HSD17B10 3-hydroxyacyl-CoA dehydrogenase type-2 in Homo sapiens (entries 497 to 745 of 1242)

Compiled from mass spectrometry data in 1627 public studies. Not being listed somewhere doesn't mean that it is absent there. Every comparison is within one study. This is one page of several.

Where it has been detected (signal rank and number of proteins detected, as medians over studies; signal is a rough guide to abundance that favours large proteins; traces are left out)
* N/TERT keratinocytes [#630 of 4700 (1 study)]
* H292 cells [#370 of 1700 (1 study)]
* differentiated SH-SY5Y cells [#330 of 1300 (1 study)]
* tonsil [#550 of 3600 (2 studies, 480 to 620)]
* SiHa cells (Homo sapiens with Human papillomavirus type 16) [#570 of 3900 (1 study)]
* OMM2.5 cells [#530 of 3400 (1 study)]
* cervical squamous cell carcinoma cells [#730 of 6300 (1 study)]
* IMR-90 cells [#800 of 7500 (1 study)]
* dorsal subventricular zone [#260 of 770 (1 study)]
* mature monocyte-derived dendritic cells [#570 of 3800 (1 study)]
* HGEK-16 gingival keratinocytes (Homo sapiens with Aggregatibacter aphrophilus with Aggregatibacter actinomycetemcomitans) [#530 of 3300 (1 study)]
* bone marrow [#570 of 3800 (2 studies, 560 to 590)]
* IGROV1 cells [#670 of 5200 (1 study)]
* A431/CCKBR cells [#550 of 3500 (1 study)]
* Huh-7 Lunet cells [#480 of 2700 (1 study)]
* HGEK-16 gingival keratinocytes [#520 of 3100 (1 study)]
* colon organoids [#540 of 3300 (3 studies, 340 to 1100)]
* HFFF2 cells (Homo sapiens with Human betaherpesvirus 5) [#770 of 6800 (1 study)]
* MO3.13 cells [#400 of 1800 (4 studies, 310 to 800)]
* WPMY-1 cells [#520 of 3100 (1 study)]
* EA.hy926 cells [#830 of 7900 (2 studies, 690 to 980)]
* lung endothelial cells [#870 of 8500 (1 study)]
* SCaBER cells [#690 of 5400 (1 study)]
* AsPC-1 cells [#600 of 4000 (3 studies, 460 to 620)]
* Capan-2 cells [#460 of 2400 (3 studies, 440 to 610)]
* MEG-01 cells [#810 of 7300 (2 studies, 360 to 1300)]
* dental pulp stem cells [#620 of 4400 (1 study)]
* mammary gland [#290 of 950 (1 study)]
* kidney endothelial cells [#880 of 8500 (1 study)]
* air-liquid interface bronchial epithelial cultures (Homo sapiens with Rhinovirus C) [#420 of 1900 (1 study)]
* HaCaT cells [#460 of 2300 (10 studies, middle half 380 to 550)]
* cortical neurons [#450 of 2200 (1 study)]
* MDA-MB-435 cells [#430 of 2000 (1 study)]
* cerebellar cortex [#270 of 790 (1 study)]
* brain organoids (Homo sapiens with Oropouche virus) [#700 of 5200 (1 study)]
* OE33 cells [#650 of 4600 (2 studies, 570 to 740)]
* NCI-H1650 cells [#560 of 3300 (1 study)]
* dental pulp [#290 of 870 (1 study)]
* Tig120 fibroblasts [#570 of 3500 (1 study)]
* CaOV3 cells [#690 of 5000 (1 study)]
* P12-ICHIKAWA cells [#560 of 3300 (1 study)]
* NALM-6 cells [#880 of 8100 (1 study)]
* interventricular septum [#720 of 5400 (1 study)]
* MOLT-16 cells [#570 of 3400 (1 study)]
* epidermis [#450 of 2100 (4 studies, 360 to 660)]
* teratoma [#580 of 3400 (1 study)]
* Caco-2 cells (Homo sapiens with Severe acute respiratory syndrome coronavirus 2) [#710 of 5100 (4 studies, 340 to 840)]
* thyroid [#440 of 1900 (3 studies, 250 to 500)]
* medial ganglionic eminence [#280 of 760 (1 study)]
* LN-229 cells [#440 of 2000 (2 studies, 330 to 550)]
* iPSC-derived astrocytes (Homo sapiens with JC polyomavirus) [#870 of 7600 (1 study)]
* B cells [#540 of 2900 (3 studies, 63 to 2700)]
* fibroblastic foci [#450 of 2000 (2 studies, 370 to 520)]
* Huh7 cells (Homo sapiens with SARS coronavirus) [#800 of 6500 (1 study)]
* decidua [#440 of 1900 (1 study)]
* epithelium overlying fibroblastic foci [#500 of 2500 (1 study)]
* 1BR3-hTERT cells [#860 of 7400 (1 study)]
* NCM460 cells [#370 of 1300 (1 study)]
* tumor [#790 of 6200 (1 study)]
* DU145 cells [#790 of 6200 (2 studies, 720 to 860)]
* OE19 cells [#580 of 3200 (1 study)]
* oocytes [#440 of 1900 (1 study)]
* bone marrow stromal stem cells [#620 of 3700 (1 study)]
* skin [#570 of 3200 (12 studies, middle half 470 to 910)]
* QH cells [#600 of 3500 (1 study)]
* MIA PaCa-2 cells [#730 of 5100 (13 studies, middle half 490 to 1000)]
* stem cell-derived cerebral organoids [#760 of 5600 (1 study)]
* glomerulus [#440 of 1800 (5 studies, 380 to 620)]
* PC-3 and PC-3M cells [#520 of 2600 (1 study)]
* KURAMOCHI cells [#730 of 5100 (1 study)]
* BJ fibroblasts [#510 of 2500 (1 study)]
* HPDE cells [#520 of 2500 (1 study)]
* cerebellar white matter [#310 of 890 (1 study)]
* pancreatic tumor [#730 of 5100 (4 studies, 530 to 920)]
* U1 cells (Homo sapiens with Human immunodeficiency virus 1) [#820 of 6400 (1 study)]
* testis [#640 of 3900 (2 studies, 290 to 990)]
* monocyte-derived mature dendritic cells [#640 of 3900 (1 study)]
* cholangiocytes [#900 of 7500 (1 study)]
* ECRF24 cells [#600 of 3300 (1 study)]
* substantia nigra [#590 of 3200 (4 studies, 470 to 690)]
* vertebra [#790 of 5700 (1 study)]
* UPMD2 cells [#590 of 3200 (1 study)]
* HCC827 cells [#700 of 4500 (2 studies, 310 to 1100)]
* pelvis [#770 of 5400 (1 study)]
* keratinocytes [#670 of 4100 (6 studies, 450 to 920)]
* cancer cell lines [#880 of 6900 (2 studies, 580 to 1200)]
* trophectoderm-like cells [#980 of 8600 (1 study)]
* lung [#610 of 3400 (9 studies, middle half 380 to 680)]
* iPSC-derived neuronal cells [#920 of 7600 (1 study)]
* RERF-LC-KJ cells [#600 of 3300 (1 study)]
* podocytes [#540 of 2700 (2 studies, 500 to 590)]
* CFPAC-1 cells [#490 of 2200 (2 studies, 450 to 540)]
* hematopoietic stem cells [#620 of 3500 (1 study)]
* 92-1 cells [#580 of 2900 (1 study)]
* iPSC-derived macrophages [#720 of 4500 (4 studies, 400 to 960)]
* cultured adipocytes [#830 of 6000 (1 study)]
* SNU-C5 cells (Homo sapiens with Escherichia coli) [#1000 of 9100 (1 study)]
* THP-1 macrophages [#680 of 4000 (10 studies, middle half 450 to 1100)]
* C-28/I2 cells [#660 of 3800 (1 study)]
* neuroblastoma cells [#560 of 2700 (2 studies, 440 to 670)]
* HPAF-II cells [#560 of 2700 (3 studies, 190 to 810)]
* monocyte-derived mature dendritic cells (Homo sapiens with Human alphaherpesvirus 2) [#670 of 3900 (1 study)]
* HGEK-16 gingival keratinocytes (Homo sapiens with Aggregatibacter actinomycetemcomitans) [#620 of 3300 (1 study)]
* HFE145 cells [#530 of 2400 (1 study)]
* IMR-32 cells [#610 of 3200 (1 study)]
* Ishikawa cells [#790 of 5400 (2 studies, 380 to 1200)]
* head and neck squamous cell carcinoma tumor [#1000 of 9200 (1 study)]
* meningioma [#350 of 1100 (3 studies, 150 to 480)]
* OECM-1 cells [#890 of 6700 (1 study)]
* ACHN cells [#640 of 3400 (1 study)]
* brain [#740 of 4700 (5 studies, 370 to 1200)]
* SK-N-SH cells (Homo sapiens with Severe acute respiratory syndrome coronavirus 2) [#740 of 4600 (1 study)]
* MNT-1 cells [#830 of 5800 (2 studies, 400 to 1300)]
* prostate cancer organoids [#920 of 7100 (1 study)]
* H441 cells [#960 of 7600 (3 studies, 750 to 1900)]
* meninges [#580 of 2800 (2 studies, 400 to 750)]
* SeAx cells [#650 of 3500 (1 study)]
* mature monocyte-derived dendritic cells (Homo sapiens with human herpesvirus 2) [#680 of 3800 (1 study)]
* brain microvascular endothelial cells [#770 of 4900 (5 studies, 480 to 880)]
* urothelial tumor cells [#680 of 3700 (1 study)]
* esophageal epithelium [#550 of 2500 (1 study)]
* myocardium [#590 of 2800 (1 study)]
* SCC61 cells [#640 of 3300 (1 study)]
* MDA-MB-436 cells [#450 of 1600 (1 study)]
* cartilage chondrocytes [#620 of 3100 (1 study)]
* OCI cells [#600 of 2900 (1 study)]
* vertebral bone [#210 of 360 (1 study)]
* cytotrophoblast progenitor cells [#600 of 2900 (1 study)]
* subcutaneous adipose tissue [#620 of 3100 (4 studies, 260 to 900)]
* SNU-C5 cells [#1000 of 8000 (1 study)]
* EOL-1 cells [#860 of 5900 (1 study)]
* lateral ganglionic eminence [#320 of 770 (1 study)]
* HBEC3-KT cells [#780 of 4600 (1 study)]
* visceral adipose tissue [#540 of 2300 (3 studies, 360 to 560)]
* pancreatic stellate cells [#600 of 2800 (2 studies, 370 to 830)]
* RCC4 cells [#910 of 6300 (1 study)]
* trophectoderm stem cells [#630 of 3000 (1 study)]
* bile duct [#600 of 2800 (2 studies, 580 to 620)]
* kidney tubular epithelial cells [#1100 of 9200 (1 study)]
* urothelial tumoroids [#710 of 3800 (1 study)]
* sperm [#590 of 2600 (9 studies, middle half 380 to 830)]
* astrocytes [#730 of 4000 (3 studies, 560 to 900)]
* synovial membrane [#970 of 7000 (1 study)]
* aortic smooth muscle cells [#840 of 5300 (1 study)]
* lung airway cells [#450 of 1500 (1 study)]
* alveoli [#440 of 1400 (1 study)]
* premotor cortex [#710 of 3700 (1 study)]
* JSQ-3 cells [#670 of 3300 (1 study)]
* RPE1 cells [#640 of 3000 (5 studies, 480 to 1600)]
* HT-1080 cells [#830 of 5000 (5 studies, 570 to 1100)]
* amygdala [#480 of 1700 (1 study)]
* MUTZ-3 cells [#760 of 4200 (1 study)]
* medulla oblongata [#640 of 2900 (1 study)]
* vertebra bone marrow [#870 of 5400 (1 study)]
* mesenchymal stem cells [#820 of 4800 (4 studies, 220 to 1400)]
* placenta [#470 of 1600 (3 studies, 360 to 700)]
* hippocampus [#760 of 4100 (4 studies, 760 to 850)]
* MDA-MB-231 cells [#770 of 4100 (39 studies, middle half 520 to 1100)]
* BeWo b30 cells [#760 of 4000 (1 study)]
* THP-1 macrophages (Homo sapiens with Vaccinia virus) [#1000 of 7200 (1 study)]
* KGN cells [#760 of 4100 (3 studies, 700 to 810)]
* platelets [#670 of 3100 (7 studies, 470 to 1500)]
* ovary [#720 of 3600 (2 studies, 520 to 910)]
* BPH1 cells [#480 of 1600 (1 study)]
* iPSC-derived myoblasts [#910 of 5700 (1 study)]
* monocyte-derived dendritic cells [#560 of 2100 (1 study)]
* trigeminal ganglion [#580 of 2300 (1 study)]
* olfactory neuroepithelial cells [#650 of 2900 (1 study)]
* 143B cells [#810 of 4500 (1 study)]
* femoral artery [#730 of 3600 (1 study)]
* NUGC-4 cells [#590 of 2300 (1 study)]
* monocytes [#660 of 2900 (4 studies, 230 to 840)]
* patient-derived tumoroids [#990 of 6600 (1 study)]
* sonicate fluid [#640 of 2700 (1 study)]
* melanoma tumor [#640 of 2700 (1 study)]
* monocyte-derived mature dendritic cells (Homo sapiens with Human alphaherpesvirus 1) [#770 of 3900 (1 study)]
* H460 cells [#850 of 4800 (2 studies, 370 to 1300)]
* dermal microvascular endothelial cells [#1000 of 6700 (2 studies, 660 to 1400)]
* meibomian gland carcinoma cells [#760 of 3800 (1 study)]
* MCF7 and T47D cells [#1100 of 7400 (1 study)]
* alveolar type 2 epithelial cells [#630 of 2600 (1 study)]
* HFF-1 cells [#850 of 4700 (4 studies, 520 to 1300)]
* astrocytes (Homo sapiens with Human immunodeficiency virus 1 with Severe acute respiratory syndrome coronavirus 2) [#930 of 5600 (1 study)]
* low-density neutrophils [#710 of 3200 (1 study)]
* breast lobules [#380 of 900 (1 study)]
* astrocytes (Homo sapiens with Severe acute respiratory syndrome coronavirus 2) [#940 of 5600 (1 study)]
* sensorimotor cortex [#710 of 3200 (1 study)]
* HPNE cells [#880 of 4900 (1 study)]
* colon cancer cells [#990 of 6100 (1 study)]
* peripheral nerve [#270 of 450 (1 study)]
* iPSC-derived midbrain progenitor cells [#1000 of 6700 (1 study)]
* intracellular in epithelial cells (Pseudomonas aeruginosa with Homo sapiens) [#820 of 4200 (1 study)]
* colorectal adenoma [#920 of 5200 (2 studies, 860 to 980)]
* blood platelets [#650 of 2600 (4 studies, 540 to 870)]
* hTERT RPE-1 cells [#1100 of 7100 (3 studies, 700 to 1500)]
* ileum [#760 of 3500 (1 study)]
* bone marrow reticulocytes [#530 of 1700 (1 study)]
* RPTEC/TERT1 cells [#740 of 3300 (2 studies, 620 to 860)]
* middle temporal gyrus [#730 of 3200 (1 study)]
* striatum [#370 of 840 (1 study)]
* fibroblasts [#970 of 5700 (6 studies, 550 to 2500)]
* HFFF-TERT fibroblasts [#1100 of 6900 (2 studies, 790 to 1400)]
* A-498 cells [#950 of 5300 (2 studies, 680 to 1200)]
* umbilical vein endothelial cells [#830 of 4100 (6 studies, 560 to 1100)]
* oral squamous cell carcinoma [#880 of 4600 (1 study)]
* HFF cells infected with parasites (Toxoplasma gondii with Homo sapiens) [#820 of 4000 (1 study)]
* breast cell lines [#640 of 2300 (1 study)]
* SQ20B cells [#750 of 3200 (1 study)]
* NCI-H1568 cells [#1100 of 7200 (1 study)]
* coronary artery smooth muscle cells [#800 of 3600 (2 studies, 760 to 830)]
* urinary bladder [#730 of 3100 (2 studies, 700 to 770)]
* anterior lens capsule [#980 of 5500 (1 study)]
* blood neutrophils [#830 of 3900 (8 studies, middle half 760 to 1000)]
* adipose-derived stem cells [#740 of 3100 (1 study)]
* bronchial epithelial cells [#810 of 3700 (3 studies, 500 to 1100)]
* duodenum [#490 of 1300 (2 studies, 440 to 530)]
* H1975 cells [#730 of 3000 (1 study)]
* urothelial cells (Homo sapiens with BK polyomavirus) [#1200 of 7500 (1 study)]
* myoblasts [#690 of 2700 (2 studies, 510 to 880)]
* frontal lobe [#730 of 3000 (1 study)]
* BJ-5ta cells [#1100 of 6400 (1 study)]
* HFFF-TERT fibroblasts (Homo sapiens with Vaccinia virus) [#1100 of 6900 (2 studies, 810 to 1400)]
* VL-17A cells [#1100 of 6100 (1 study)]
* heart [#710 of 2800 (5 studies, 180 to 1100)]
* OCI-AML2 cells [#980 of 5200 (2 studies, 880 to 1100)]
* thymus [#760 of 3100 (1 study)]
* pancreatic β-like cell spheroids [#660 of 2400 (1 study)]
* esophagus [#720 of 2800 (6 studies, 340 to 1000)]
* skin fibroblasts [#880 of 4100 (9 studies, middle half 840 to 1300)]
* AC16 cells [#1100 of 6500 (2 studies, 780 to 1400)]
* subplate [#400 of 830 (1 study)]
* cerebellum [#840 of 3700 (5 studies, 450 to 870)]
* iPSC-derived skeletal muscle cells [#470 of 1200 (1 study)]
* HK-2 cells (Homo sapiens with Severe acute respiratory syndrome coronavirus 2) [#900 of 4300 (1 study)]
* HPAC cells [#680 of 2400 (3 studies, 640 to 810)]
* ovarian clear cell carcinoma cells [#1100 of 6100 (1 study)]
* entorhinal cortex [#960 of 4800 (1 study)]
* dermal lymphatic endothelial cells [#950 of 4600 (1 study)]
* infrarenal aorta [#670 of 2300 (1 study)]
* urothelial cells [#1200 of 7500 (1 study)]
* iPSC-derived neural stem cells (Homo sapiens with Zika virus) [#540 of 1500 (1 study)]
* renal proximal tubular epithelial cells [#1200 of 7500 (1 study)]
* H1944 cells [#730 of 2700 (1 study)]
* TEX cells [#1200 of 6800 (1 study)]
* cardiac fibroblasts [#800 of 3200 (2 studies, 570 to 1000)]
* retina [#910 of 4100 (2 studies, 750 to 1100)]
* renal proximal tubular epithelial cells (Homo sapiens with BK polyomavirus) [#1200 of 7500 (1 study)]
* THP-1 cells (Homo sapiens with Mycobacterium marinum) [#790 of 3100 (1 study)]
* CA1 region of hippocampus [#1000 of 5300 (1 study)]